Title: I79_004411, Heterogeneous nuclear ribonucleoproteins A2/B1, Cricetulus griseus

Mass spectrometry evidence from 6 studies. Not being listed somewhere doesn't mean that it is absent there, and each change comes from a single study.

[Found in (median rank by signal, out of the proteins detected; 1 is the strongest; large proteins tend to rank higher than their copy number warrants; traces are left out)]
CHO-K1 cells: no. 36 of 4400 (3 studies, 31 to 130)
CHO-K1GS cells: no. 57 of 4700 (1 study)
V79 cells: no. 170 of 2200 (1 study)

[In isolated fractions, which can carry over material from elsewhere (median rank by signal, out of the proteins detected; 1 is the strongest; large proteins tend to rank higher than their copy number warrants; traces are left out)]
CHO cells, subcellular fractions pooled: no. 91 of 4600 (1 study)
CHO cells, culture medium: no. 75 of 1400 (1 study)